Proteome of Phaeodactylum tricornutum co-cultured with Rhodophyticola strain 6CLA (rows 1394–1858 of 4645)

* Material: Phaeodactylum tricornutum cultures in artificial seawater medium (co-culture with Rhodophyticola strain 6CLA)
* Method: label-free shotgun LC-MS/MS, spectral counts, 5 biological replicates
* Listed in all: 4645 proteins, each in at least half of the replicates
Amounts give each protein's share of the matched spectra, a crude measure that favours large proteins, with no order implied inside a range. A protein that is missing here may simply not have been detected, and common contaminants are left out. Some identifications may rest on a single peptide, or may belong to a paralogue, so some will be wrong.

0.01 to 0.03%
2746667992 (Ga0206392_0244 glyceraldehyde-3-phosphate dehydrogenase (NAD+) [uncultured Rhodobacteriaceae sp. PT6CLA]); 2746668347 (Ga0206392_0599 translation elongation factor Ts (EF-Ts) [uncultured Rhodobacteriaceae sp. PT6CLA]); 2746668834 (Ga0206392_1086 TRAP-type C4-dicarboxylate transport system substrate-binding protein [uncultured Rhodobacteriaceae sp. PT6CLA]); 2746668861 (Ga0206392_1113 aconitase [uncultured Rhodobacteriaceae sp. PT6CLA]); 2746669154 (Ga0206392_1406 ketol-acid reductoisomerase [uncultured Rhodobacteriaceae sp. PT6CLA]); 2746669484 (Ga0206392_1736 nucleoside-binding protein [uncultured Rhodobacteriaceae sp. PT6CLA]); 2746669540 (Ga0206392_1792 nucleoside-binding protein [uncultured Rhodobacteriaceae sp. PT6CLA]); 2746669842 (Ga0206392_2094 NitT/TauT family transport system substrate-binding protein [uncultured Rhodobacteriaceae sp. PT6CLA]); 2746670172 (Ga0206392_2424 molecular chaperone DnaK [uncultured Rhodobacteriaceae sp. PT6CLA]); 2746670183 (Ga0206392_2435 SSU ribosomal protein S30P /sigma 54 modulation protein [uncultured Rhodobacteriaceae sp. PT6CLA]); 2746670619 (Ga0206392_2871 electron transfer flavoprotein alpha subunit apoprotein [uncultured Rhodobacteriaceae sp. PT6CLA]); 2746670657 (Ga0206392_2909 LSU ribosomal protein L2P [uncultured Rhodobacteriaceae sp. PT6CLA]); 2746670682 (Ga0206392_2934 DNA-directed RNA polymerase subunit alpha [uncultured Rhodobacteriaceae sp. PT6CLA]); 2746670739 (Ga0206392_2991 hypothetical protein [uncultured Rhodobacteriaceae sp. PT6CLA]); 2746670792 (Ga0206392_3044 putative cold-shock DNA-binding protein [uncultured Rhodobacteriaceae sp. PT6CLA]); 2746670853 (Ga0206392_3105 LSU ribosomal protein L25P [uncultured Rhodobacteriaceae sp. PT6CLA]); 2746671183 (Ga0206392_3435 protease FtsH subunit HflC [uncultured Rhodobacteriaceae sp. PT6CLA]); 2746671255 (Ga0206392_3507 response regulator receiver domain-containing protein [uncultured Rhodobacteriaceae sp. PT6CLA]); 2746671302 (Ga0206392_3554 3-hydroxyacyl-CoA dehydrogenase [uncultured Rhodobacteriaceae sp. PT6CLA]); 2746671381 (Ga0206392_3633 formate dehydrogenase major subunit [uncultured Rhodobacteriaceae sp. PT6CLA]); ADY18506.1 (NADH dehydrogenase subunit 7 (mitochondrion)).
AP1MU (Predicted protein {ECO:0000313); ATPASE2-3A (P3A, P type ATPase {ECO:0000313); CBS (Cystathionine beta-synthase {ECO:0000256); CK1 (Predicted protein {ECO:0000313); CREG1 (Cellular repressor of e1a-stimulated gene-like protein {ECO:0000313); CUL1_3 (CULlin protein 1 {ECO:0000313); DHC1 (Predicted protein {ECO:0000313); EIF6 (Eukaryotic translation initiation factor 6 {ECO:0000256); FBAC5 (Fructose-bisphosphate aldolase {ECO:0000256); FBPC2 (Plastidic inositol phosphatase {ECO:0000313); FUM (Fumarate hydratase {ECO:0000313); FUM1 (Precursor of fumarase fumarase {ECO:0000313); GALK1 (Galactokinase {ECO:0000313); GAPN (Glyceraldehyde-3-phosphate dehydrogenase {ECO:0000313); GLRX1 (Glutaredoxin {ECO:0000313); GOS (Predicted protein {ECO:0000313); HSP40A (Chaperone, dnaj-like protein {ECO:0000313); HSP40C (Chaperone, dnaj-like protein {ECO:0000313); L-SD (L-serine ammonia-lyase {ECO:0000313); LHCR2 (Protein fucoxanthin chlorophyll a/c protein {ECO:0000313); LUT1-1 (Lutein deficient 1-like protein {ECO:0000313).
NTT3 (Nucleotide transporter 3 {ECO:0000313); PCNA (Proliferating cell nuclear antigen {ECO:0000256); PF2K1 (Bifunctional 6-phosphofructo-2-kinase {ECO:0000313); PGM_2 (Phosphoglucomutase {ECO:0000313); Phatr3_draftJ1166.p1 (Peptidyl-prolyl cis-trans isomerase {ECO:0000256); Phatr3_draftJ1611.p1; Phatr3_draftJ1820.p1 (Alcohol dehydrogenase {ECO:0000313); Phatr3_draftJ1828.p1; Phatr3_draftJ477.p1 (Predicted protein {ECO:0000313); Phatr3_draftJ719.p1 (Predicted protein {ECO:0000313); Phatr3_draftJ866.p1 (Predicted protein {ECO:0000313); Phatr3_EG00157.p1; Phatr3_EG00195.p1; Phatr3_EG00344.p1; Phatr3_EG00410.p1; Phatr3_EG00448.p1; Phatr3_EG00615.p1; Phatr3_EG00619.p1; Phatr3_EG00707.p1; Phatr3_EG00713.p1; Phatr3_EG00784.p1.
Phatr3_EG00786.p1; Phatr3_EG00797.p1; Phatr3_EG00870.p1; Phatr3_EG00999.p1; Phatr3_EG01219.p1; Phatr3_EG01275.p1; Phatr3_EG01290.p1; Phatr3_EG01512.p1; Phatr3_EG02035.p1; Phatr3_EG02082.p1 (Predicted protein {ECO:0000313); Phatr3_EG02137.p1; Phatr3_EG02177.p1 (Predicted protein {ECO:0000313); Phatr3_EG02204.p1 (Predicted protein {ECO:0000313); Phatr3_EG02219.p1 (Predicted protein {ECO:0000313); Phatr3_EG02247.p1 (Predicted protein {ECO:0000313); Phatr3_EG02276.p1 (Predicted protein {ECO:0000313); Phatr3_EG02306.p1 (Predicted protein {ECO:0000313); Phatr3_EG02320.p1 (Predicted protein {ECO:0000313); Phatr3_EG02328.p1 (Predicted protein {ECO:0000313); Phatr3_EG02347.p1 (Predicted protein {ECO:0000313); Phatr3_EG02374.p1 (alpha-1,2-Mannosidase {ECO:0000256).
Phatr3_EG02375.p1 (2-hydroxyacid dehydrogenase {ECO:0000313); Phatr3_EG02406.p1 (Predicted protein {ECO:0000313); Phatr3_EG02456.p1 (Serine/threonine-protein phosphatase {ECO:0000256); Phatr3_EG02547.p1 (Predicted protein {ECO:0000313); Phatr3_EG02558.p1 (Predicted protein {ECO:0000313); Phatr3_EG02577.p1; Phatr3_EG02617.p1 (Predicted protein {ECO:0000313); Phatr3_EG02635.p1 (Predicted protein {ECO:0000313); Phatr3_EG02659.p1 (Predicted protein {ECO:0000313); Phatr3_EG02663.p1 (Predicted protein {ECO:0000313); Phatr3_J10216.p1 (Predicted protein {ECO:0000313); Phatr3_J10261.p1 (Predicted protein {ECO:0000313); Phatr3_J10363.p1 (Predicted protein {ECO:0000313); Phatr3_J10666.p1 (Predicted protein {ECO:0000313); Phatr3_J11288.p1 (Predicted protein {ECO:0000313); Phatr3_J11363.p1 (Predicted protein {ECO:0000313); Phatr3_J11373.p1 (Predicted protein {ECO:0000313); Phatr3_J11391.p1 (Predicted protein {ECO:0000313); Phatr3_J11652.p1 (Translation initiation factor IF-3 {ECO:0000256); Phatr3_J11674.p1; Phatr3_J11741.p1 (Predicted protein {ECO:0000313).
Phatr3_J11850.p1; Phatr3_J11883.p1; Phatr3_J11901.p1; Phatr3_J12254.p1 (Peptidyl-prolyl cis-trans isomerase {ECO:0000256); Phatr3_J12355.p1 (Predicted protein {ECO:0000313); Phatr3_J12379.p1; Phatr3_J12544.p1 (Predicted protein {ECO:0000313); Phatr3_J12674.p1 (Predicted protein {ECO:0000313); Phatr3_J12808.p1 (Amine oxidase {ECO:0000256); Phatr3_J12894.p1; Phatr3_J13076.p1 (Predicted protein {ECO:0000313); Phatr3_J13107.p1 (Predicted protein {ECO:0000313); Phatr3_J13253.p1 (Predicted protein {ECO:0000313); Phatr3_J13313.p1 (Predicted protein {ECO:0000313); Phatr3_J13365.p1; Phatr3_J13417.p1 (Predicted protein {ECO:0000313); Phatr3_J13511.p1 (Predicted protein {ECO:0000313); Phatr3_J13566.p1 (Predicted protein {ECO:0000313); Phatr3_J13662.p1 (Predicted protein {ECO:0000313); Phatr3_J1372.p1 (Predicted protein {ECO:0000313); Phatr3_J1391.p1 (Predicted protein {ECO:0000313).
Phatr3_J14096.p1 (Predicted protein {ECO:0000313); Phatr3_J14191.p1 (Predicted protein {ECO:0000313); Phatr3_J14230.p1 (Anthranilate phosphoribosyltransferase {ECO:0000313); Phatr3_J14301.p1 (Predicted protein {ECO:0000313); Phatr3_J14412.p1 (Predicted protein {ECO:0000313); Phatr3_J14478.p1 (Predicted protein {ECO:0000313); Phatr3_J14646.p1 (Predicted protein {ECO:0000313); Phatr3_J14713.p1 (Predicted protein {ECO:0000313); Phatr3_J14735.p1 (Predicted protein {ECO:0000313); Phatr3_J14769.p1 (Predicted protein {ECO:0000313); Phatr3_J14770.p1 (Predicted protein {ECO:0000313); Phatr3_J14915.p1 (Predicted protein {ECO:0000313); Phatr3_J14990.p1 (Predicted protein {ECO:0000313); Phatr3_J15063.p1 (Predicted protein {ECO:0000313); Phatr3_J15083.p1 (Predicted protein {ECO:0000313); Phatr3_J15286.p1 (Predicted protein {ECO:0000313); Phatr3_J15777.p1 (Ferredoxin--NADP reductase {ECO:0000256); Phatr3_J15806.p1 (Pds-like3, phytoene desaturase-like protein {ECO:0000313); Phatr3_J15980.p1 (Predicted protein {ECO:0000313); Phatr3_J16052.p1 (Predicted protein {ECO:0000313); Phatr3_J16073.p1 (Predicted protein {ECO:0000313).
Phatr3_J16168.p1 (Predicted protein {ECO:0000313); Phatr3_J16375.p1 (Pyrroline-5-carboxylate reductase {ECO:0000313); Phatr3_J16490.p1 (Predicted protein {ECO:0000313); Phatr3_J16608.p1 (Predicted protein {ECO:0000313); Phatr3_J16693.p1 (Predicted protein {ECO:0000313); Phatr3_J16827.p1 (Predicted protein {ECO:0000313); Phatr3_J17172.p1; Phatr3_J1784.p1 (Predicted protein {ECO:0000313); Phatr3_J18239.p1; Phatr3_J18620.p1 (Predicted protein {ECO:0000313); Phatr3_J1874.p1 (Predicted protein {ECO:0000313); Phatr3_J18899.p1 (Serine/threonine-protein phosphatase {ECO:0000256); Phatr3_J19329.p1 (Predicted protein {ECO:0000313); Phatr3_J19413.p1 (Predicted protein {ECO:0000313); Phatr3_J19615.p1 (Predicted protein {ECO:0000313); Phatr3_J19982.p1; Phatr3_J20007.p1 (Proteasome subunit beta type {ECO:0000256); Phatr3_J20424.p1 (Urea transporter {ECO:0000313); Phatr3_J21316.p1; Phatr3_J21829.p1 (Predicted protein {ECO:0000313); Phatr3_J22027.p1 (Predicted protein {ECO:0000313).
Phatr3_J22113.p1; Phatr3_J22803.p1; Phatr3_J23467.p1 (Dehydrogenase methylmalonate-semialdhyde dehydrogenase {ECO:0000313); Phatr3_J23582.p1 (Predicted protein {ECO:0000313); Phatr3_J23920.p1 (Predicted protein {ECO:0000313); Phatr3_J24474.p1 (Proteasome subunit alpha type {ECO:0000256); Phatr3_J25420.p1 (Predicted protein {ECO:0000313); Phatr3_J25876.p1; Phatr3_J26363.p1 (Predicted protein {ECO:0000313); Phatr3_J267.p1 (Predicted protein {ECO:0000313); Phatr3_J27240.p1; Phatr3_J27719.p1 (Predicted protein {ECO:0000313); Phatr3_J27735.p1 (Predicted protein {ECO:0000313); Phatr3_J27762.p1; Phatr3_J27889.p1 (Predicted protein {ECO:0000313); Phatr3_J28147.p1 (Predicted protein {ECO:0000313); Phatr3_J28620.p1 (Predicted protein {ECO:0000313); Phatr3_J28833.p1; Phatr3_J29011.p1 (Predicted protein {ECO:0000313); Phatr3_J29029.p1 (Predicted protein {ECO:0000313); Phatr3_J29212.p1 (Predicted protein {ECO:0000313).
Phatr3_J29658.p1 (Predicted protein {ECO:0000313); Phatr3_J29660.p1 (Predicted protein {ECO:0000313); Phatr3_J30334.p1; Phatr3_J30446.p1 (T-complex protein 1 subunit delta {ECO:0000256); Phatr3_J30810.p1 (Predicted protein {ECO:0000313); Phatr3_J30898.p1; Phatr3_J31322.p1 (Predicted protein {ECO:0000313); Phatr3_J31339.p1 (Predicted protein {ECO:0000313); Phatr3_J3137.p1 (Predicted protein {ECO:0000313); Phatr3_J3140.p1 (Predicted protein {ECO:0000313); Phatr3_J31704.p1 (Predicted protein {ECO:0000313); Phatr3_J31811.p1 (Predicted protein {ECO:0000313); Phatr3_J32031.p1 (Predicted protein {ECO:0000313); Phatr3_J32202.p1 (Lysine--tRNA ligase {ECO:0000256); Phatr3_J32471.p1 (Predicted protein {ECO:0000313); Phatr3_J3262.p1 (Predicted protein {ECO:0000313); Phatr3_J32845.p1 (Predicted protein {ECO:0000313); Phatr3_J33523.p1 (Predicted protein {ECO:0000313); Phatr3_J33535.p1 (Predicted protein {ECO:0000313); Phatr3_J33885.p1 (Predicted protein {ECO:0000313); Phatr3_J34028.p1 (Predicted protein {ECO:0000313).
Phatr3_J34270.p1 (Predicted protein {ECO:0000313); Phatr3_J34422.p1 (Predicted protein {ECO:0000313); Phatr3_J34632.p1 (Predicted protein {ECO:0000313); Phatr3_J34815.p1 (Predicted protein {ECO:0000313); Phatr3_J34898.p1 (Predicted protein {ECO:0000313); Phatr3_J34995.p1 (Predicted protein {ECO:0000313); Phatr3_J35154.p1 (Predicted protein {ECO:0000313); Phatr3_J35319.p1 (Predicted protein {ECO:0000313); Phatr3_J35378.p1 (Predicted protein {ECO:0000313); Phatr3_J35513.p1 (Predicted protein {ECO:0000313); Phatr3_J35579.p1 (Predicted protein {ECO:0000313); Phatr3_J35876.p1 (Predicted protein {ECO:0000313); Phatr3_J36081.p1 (Predicted protein {ECO:0000313); Phatr3_J36198.p1 (Predicted protein {ECO:0000313); Phatr3_J36211.p1 (Predicted protein {ECO:0000313); Phatr3_J36403.p1 (Predicted protein {ECO:0000313); Phatr3_J36641.p1 (Predicted protein {ECO:0000313); Phatr3_J36932.p1; Phatr3_J37164.p1 (Predicted protein {ECO:0000313); Phatr3_J37283.p1 (Predicted protein {ECO:0000313); Phatr3_J38067.p1 (Predicted protein {ECO:0000313).
Phatr3_J38149.p1 (Predicted protein {ECO:0000313); Phatr3_J38175.p1; Phatr3_J38724.p1 (Predicted protein {ECO:0000313); Phatr3_J39131.p1 (Predicted protein {ECO:0000313); Phatr3_J39648.p1 (Predicted protein {ECO:0000313); Phatr3_J39687.p1 (Predicted protein {ECO:0000313); Phatr3_J39940.p1 (Predicted protein {ECO:0000313); Phatr3_J4025.p1 (Predicted protein {ECO:0000313); Phatr3_J40467.p1 (Predicted protein {ECO:0000313); Phatr3_J40658.p1 (Predicted protein {ECO:0000313); Phatr3_J40792.p1 (Predicted protein {ECO:0000313); Phatr3_J40988.p1 (Enyol-coa hydratase {ECO:0000313); Phatr3_J41016.p1 (Predicted protein {ECO:0000313); Phatr3_J41645.p1 (Predicted protein {ECO:0000313); Phatr3_J41928.p1 (Ubiquitin carboxyl-terminal hydrolase {ECO:0000256); Phatr3_J42247.p1 (Predicted protein {ECO:0000313); Phatr3_J42457.p1 (Predicted protein {ECO:0000313); Phatr3_J42501.p1 (Predicted protein {ECO:0000313); Phatr3_J42574.p1 (Predicted protein {ECO:0000313); Phatr3_J42606.p1 (Predicted protein {ECO:0000313); Phatr3_J42625.p1 (Predicted protein {ECO:0000313).
Phatr3_J42650.p1 (Predicted protein {ECO:0000313); Phatr3_J42663.p1 (Predicted protein {ECO:0000313); Phatr3_J42758.p1; Phatr3_J42828.p1 (Predicted protein {ECO:0000313); Phatr3_J42949.p1 (Predicted protein {ECO:0000313); Phatr3_J42970.p1 (Predicted protein {ECO:0000313); Phatr3_J42981.p1 (Predicted protein {ECO:0000313); Phatr3_J42998.p1; Phatr3_J43081.p1 (Predicted protein {ECO:0000313); Phatr3_J43106.p1 (Predicted protein {ECO:0000313); Phatr3_J43131.p1 (Predicted protein {ECO:0000313); Phatr3_J43154.p1 (Predicted protein {ECO:0000313); Phatr3_J43181.p1 (Predicted protein {ECO:0000313); Phatr3_J43302.p1 (Predicted protein {ECO:0000313); Phatr3_J43322.p1 (Predicted protein {ECO:0000313); Phatr3_J43556.p1 (Predicted protein {ECO:0000313); Phatr3_J43671.p1 (Predicted protein {ECO:0000313); Phatr3_J43684.p1 (Predicted protein {ECO:0000313); Phatr3_J43689.p1 (Predicted protein {ECO:0000313); Phatr3_J43760.p1 (Predicted protein {ECO:0000313); Phatr3_J43801.p1.
Phatr3_J43840.p1 (Predicted protein {ECO:0000313); Phatr3_J43954.p1 (Predicted protein {ECO:0000313); Phatr3_J43976.p1 (Predicted protein {ECO:0000313); Phatr3_J43983.p1 (Predicted protein {ECO:0000313); Phatr3_J44023.p1 (Predicted protein {ECO:0000313); Phatr3_J44091.p1 (Predicted protein {ECO:0000313); Phatr3_J4423.p1; Phatr3_J44302.p1 (Predicted protein {ECO:0000313); Phatr3_J44318.p1 (N-terminal histone linker H1 {ECO:0000313); Phatr3_J44332.p1 (Predicted protein {ECO:0000313); Phatr3_J44386.p1 (Predicted protein {ECO:0000313); Phatr3_J44430.p1 (Predicted protein {ECO:0000313); Phatr3_J44449.p1 (Predicted protein {ECO:0000313); Phatr3_J44485.p1 (Predicted protein {ECO:0000313); Phatr3_J44546.p1 (Predicted protein {ECO:0000313); Phatr3_J44554.p1 (Predicted protein {ECO:0000313); Phatr3_J44586.p1; Phatr3_J44609.p1 (Predicted protein {ECO:0000313); Phatr3_J44643.p1 (Predicted protein {ECO:0000313); Phatr3_J44659.p1 (Predicted protein {ECO:0000313); Phatr3_J44729.p1 (Predicted protein {ECO:0000313).
Phatr3_J44831.p1 (Predicted protein {ECO:0000313); Phatr3_J44873.p1 (Predicted protein {ECO:0000313); Phatr3_J44894.p1 (Predicted protein {ECO:0000313); Phatr3_J44899.p1 (Predicted protein {ECO:0000313); Phatr3_J44949.p1 (Predicted protein {ECO:0000313); Phatr3_J45008.p1 (Predicted protein {ECO:0000313); Phatr3_J45064.p1 (Predicted protein {ECO:0000313); Phatr3_J45164.p1 (Predicted protein {ECO:0000313); Phatr3_J45215.p1 (Predicted protein {ECO:0000313); Phatr3_J45227.p1 (Predicted protein {ECO:0000313); Phatr3_J45230.p1 (Predicted protein {ECO:0000313); Phatr3_J45401.p1 (Predicted protein {ECO:0000313); Phatr3_J45428.p1 (Predicted protein {ECO:0000313); Phatr3_J45431.p1 (Predicted protein {ECO:0000313); Phatr3_J45516.p1 (Predicted protein {ECO:0000313); Phatr3_J45773.p1 (ATP-dependent Clp protease proteolytic subunit {ECO:0000256); Phatr3_J45887.p1 (Predicted protein {ECO:0000313); Phatr3_J45894.p1 (Predicted protein {ECO:0000313); Phatr3_J45921.p1 (Predicted protein {ECO:0000313); Phatr3_J45990.p1 (Predicted protein {ECO:0000313); Phatr3_J45995.p1 (Predicted protein {ECO:0000313).
Phatr3_J46077.p1 (Predicted protein {ECO:0000313); Phatr3_J46215.p1 (Predicted protein {ECO:0000313); Phatr3_J46257.p1 (Predicted protein {ECO:0000313); Phatr3_J46304.p1 (Predicted protein {ECO:0000313); Phatr3_J46364.p1 (Predicted protein {ECO:0000313); Phatr3_J46382.p1 (Predicted protein {ECO:0000313); Phatr3_J46531.p1 (Predicted protein {ECO:0000313); Phatr3_J46550.p1 (Predicted protein {ECO:0000313); Phatr3_J46636.p1 (Predicted protein {ECO:0000313); Phatr3_J46656.p1 (Predicted protein {ECO:0000313); Phatr3_J46662.p1 (Predicted protein {ECO:0000313); Phatr3_J46711.p1 (Predicted protein {ECO:0000313); Phatr3_J46720.p1 (Predicted protein {ECO:0000313); Phatr3_J46727.p1 (Predicted protein {ECO:0000313); Phatr3_J46897.p1 (Predicted protein {ECO:0000313); Phatr3_J46903.p1 (Predicted protein {ECO:0000313); Phatr3_J46912.p1; Phatr3_J46949.p1; Phatr3_J47062.p1 (Predicted protein {ECO:0000313); Phatr3_J47193.p1; Phatr3_J47327.p1 (Predicted protein {ECO:0000313).
Phatr3_J47373.p1 (Predicted protein {ECO:0000313); Phatr3_J47393.p1 (Predicted protein {ECO:0000313); Phatr3_J47491.p1; Phatr3_J47496.p1 (Predicted protein {ECO:0000313); Phatr3_J47520.p1 (Predicted protein {ECO:0000313); Phatr3_J47546.p1 (Predicted protein {ECO:0000313); Phatr3_J47737.p1 (Predicted protein {ECO:0000313); Phatr3_J47783.p1 (Predicted protein {ECO:0000313); Phatr3_J47804.p1 (Predicted protein {ECO:0000313); Phatr3_J47951.p1 (Predicted protein {ECO:0000313); Phatr3_J47998.p1 (Predicted protein {ECO:0000313); Phatr3_J48084.p1 (Predicted protein {ECO:0000313); Phatr3_J48087.p1 (Predicted protein {ECO:0000313); Phatr3_J48181.p1 (Predicted protein {ECO:0000313); Phatr3_J48190.p1 (Predicted protein {ECO:0000313); Phatr3_J48195.p1 (Predicted protein {ECO:0000313); Phatr3_J48211.p1 (Predicted protein {ECO:0000313); Phatr3_J48293.p1 (Predicted protein {ECO:0000313); Phatr3_J48302.p1 (Predicted protein {ECO:0000313); Phatr3_J48305.p1 (Predicted protein {ECO:0000313); Phatr3_J48316.p1 (Predicted protein {ECO:0000313).
Phatr3_J48329.p1 (Predicted protein {ECO:0000313); Phatr3_J48371.p1 (Predicted protein {ECO:0000313); Phatr3_J48436.p1 (Predicted protein {ECO:0000313); Phatr3_J48445.p1 (Predicted protein {ECO:0000313); Phatr3_J48552.p1 (Predicted protein {ECO:0000313); Phatr3_J48570.p1 (Predicted protein {ECO:0000313); Phatr3_J48625.p1 (Predicted protein {ECO:0000313); Phatr3_J48657.p1 (Predicted protein {ECO:0000313); Phatr3_J48694.p1 (Homoserine dehydrogenase {ECO:0000256); Phatr3_J48730.p1 (Predicted protein {ECO:0000313); Phatr3_J48785.p1 (Predicted protein {ECO:0000313); Phatr3_J48864.p1 (Reductase with NAD or NADP as acceptor {ECO:0000313); Phatr3_J48865.p1 (Predicted protein {ECO:0000313); Phatr3_J48947.p1 (Glycylpeptide N-tetradecanoyltransferase {ECO:0000256); Phatr3_J48985.p1 (Predicted protein {ECO:0000313); Phatr3_J49086.p1 (Predicted protein {ECO:0000313); Phatr3_J49127.p1 (Predicted protein {ECO:0000313); Phatr3_J49160.p1 (Predicted protein {ECO:0000313); Phatr3_J49177.p1 (Predicted protein {ECO:0000313); Phatr3_J49212.p1 (Predicted protein {ECO:0000313); Phatr3_J49270.p1 (Predicted protein {ECO:0000313).
Phatr3_J49399.p1 (Predicted protein {ECO:0000313); Phatr3_J49401.p1 (Predicted protein {ECO:0000313); Phatr3_J49415.p1 (Predicted protein {ECO:0000313); Phatr3_J49425.p1 (Predicted protein {ECO:0000313); Phatr3_J49464.p1 (Predicted protein {ECO:0000313); Phatr3_J49550.p1 (Predicted protein {ECO:0000313); Phatr3_J49578.p1 (Predicted protein {ECO:0000313); Phatr3_J49647.p1 (Predicted protein {ECO:0000313); Phatr3_J49652.p1 (Predicted protein {ECO:0000313); Phatr3_J49656.p1 (Predicted protein {ECO:0000313); Phatr3_J49673.p1 (Predicted protein {ECO:0000313); Phatr3_J49710.p1 (Predicted protein {ECO:0000313); Phatr3_J49777.p1 (Predicted protein {ECO:0000313); Phatr3_J49779.p1 (Predicted protein {ECO:0000313); Phatr3_J49829.p1 (Predicted protein {ECO:0000313); Phatr3_J49838.p1 (Predicted protein {ECO:0000313); Phatr3_J49876.p1 (Predicted protein {ECO:0000313); Phatr3_J49985.p1 (Predicted protein {ECO:0000313); Phatr3_J50026.p1 (Predicted protein {ECO:0000313); Phatr3_J50120.p1 (Predicted protein {ECO:0000313); Phatr3_J50146.p1 (Predicted protein {ECO:0000313).
Phatr3_J50480.p1 (Predicted protein {ECO:0000313); Phatr3_J50544.p1 (Predicted protein {ECO:0000313); Phatr3_J50545.p1 (Predicted protein {ECO:0000313); Phatr3_J50701.p1 (Predicted protein {ECO:0000313); Phatr3_J50770.p1 (Predicted protein {ECO:0000313); Phatr3_J51271.p1 (Peptidyl-prolyl cis-trans isomerase {ECO:0000256); Phatr3_J51277.p1 (Predicted protein {ECO:0000313); Phatr3_J51460.p1; Phatr3_J52619.p1 (Purine permease {ECO:0000313); Phatr3_J53939.p1 (Proteasome alpha 1 subunit {ECO:0000313); Phatr3_J54251.p1 (Predicted protein {ECO:0000313); Phatr3_J54365.p1 (Predicted protein {ECO:0000313); Phatr3_J545.p1 (Beta-glucosidase {ECO:0000313); Phatr3_J54787.p1 (UDP-glucose:glycoprotein glucosyltransferase {ECO:0000313); Phatr3_J54958.p1 (Prohibitin-like protein {ECO:0000313); Phatr3_J54986.p1 (Cell surface protein {ECO:0000313); Phatr3_J573.p1 (Predicted protein {ECO:0000313); Phatr3_J5873.p1 (Predicted protein {ECO:0000313); Phatr3_J7018.p1 (Predicted protein {ECO:0000313); Phatr3_J7208.p1 (Predicted protein {ECO:0000313); Phatr3_J7528.p1 (Predicted protein {ECO:0000313).
Phatr3_J7969.p1 (Predicted protein {ECO:0000313); Phatr3_J7988.p1 (Predicted protein {ECO:0000313); Phatr3_J8185.p1 (Predicted protein {ECO:0000313); Phatr3_J8445.p1 (Predicted protein {ECO:0000313); Phatr3_J8686.p1 (40S ribosomal protein S12 {ECO:0000256); Phatr3_J8691.p1 (Predicted protein {ECO:0000313); Phatr3_J8717.p1 (Serine hydroxymethyltransferase {ECO:0000256); Phatr3_J8821.p1 (Predicted protein {ECO:0000313); Phatr3_J8840.p1 (Predicted protein {ECO:0000313); Phatr3_J8940.p1 (Peptidyl-prolyl cis-trans isomerase {ECO:0000256); Phatr3_J9005.p1 (Predicted protein {ECO:0000313); Phatr3_J9035.p1 (Glutaredoxin {ECO:0000256); Phatr3_J9157.p1; Phatr3_J9231.p1 (Predicted protein {ECO:0000313); Phatr3_J9246.p1 (Predicted protein {ECO:0000313); Phatr3_J9267.p1 (Peptidyl-prolyl cis-trans isomerase {ECO:0000256); Phatr3_J9411.p1 (30S ribosomal protein S15 {ECO:0000256); Phatr3_J9601.p1 (Protein of f-actin capping protein {ECO:0000313); Phatr3_J9731.p1 (Predicted protein {ECO:0000313); Phatr3_J9894.p1 (Predicted protein {ECO:0000313); PHYH (Phytanoyl-coa dioxygenase {ECO:0000313).
PLS1 (Phospholipid scramblase {ECO:0000313); PMI1 (Mannose-6-phosphate isomerase {ECO:0000256); PPP5 (PP5/FYPP plant-like protein {ECO:0000313); psbE (Cytochrome b559 subunit alpha); PTRABX1 (Predicted protein {ECO:0000313); rpl18 (Large ribosomal subunit protein uL18c); rpl21 (Large ribosomal subunit protein bL21c); rpl23 (Large ribosomal subunit protein uL23c); rpl27 (Large ribosomal subunit protein bL27c); rpl31 (Large ribosomal subunit protein bL31c); RPN10 (Regulatory proteasome non-atpase subunit 10 {ECO:0000313); rps11 (Small ribosomal subunit protein uS11c); rps12 (Small ribosomal subunit protein uS12c); rps8 (Small ribosomal subunit protein uS8c); rps9 (Small ribosomal subunit protein uS9c); SKT1 (Succinyl-CoA:3-ketoacid-coenzyme A transferase {ECO:0000256); SLY1 (Predicted protein {ECO:0000313); SOD2 (Superoxide dismutase {ECO:0000256); SUBI (Ubiquitin-like protein {ECO:0000313); SYTA (Predicted protein {ECO:0000313); TDH (L-threonine ammonia-lyase {ECO:0000313).
thiG (Thiazole synthase); ycf3 (Photosystem I assembly protein Ycf3); ZEP1 (Zeaxanthin epoxidase {ECO:0000313).